**Fecal short-chain fatty acids in human infants at 6 versus 2.5 months of age**

Stool from a birth cohort was sampled at 2.5 and 6 months of age, and five short-chain fatty acids made by gut bacteria were measured by targeted GC-MS. Over this period many infants move from exclusive milk feeding toward solid foods, and the gut microbiota diversifies. Propionate is produced mainly by Bacteroides and other fermenters of plant polysaccharides.

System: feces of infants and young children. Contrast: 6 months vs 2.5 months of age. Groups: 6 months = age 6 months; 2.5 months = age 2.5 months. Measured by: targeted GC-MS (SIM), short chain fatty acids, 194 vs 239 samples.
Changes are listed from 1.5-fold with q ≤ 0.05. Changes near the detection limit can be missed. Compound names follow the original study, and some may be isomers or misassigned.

Of 5 compounds compared, 1 was higher and none lower in “6 months” than in “2.5 months”.

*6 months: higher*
  Propionic acid: 1.8×, 164/194 agree

The rise in propionic acid fits the growth of fiber-fermenting bacteria as the infant diet broadens. Because feeding and the microbiota change together with age, the difference reflects that whole transition and not age alone.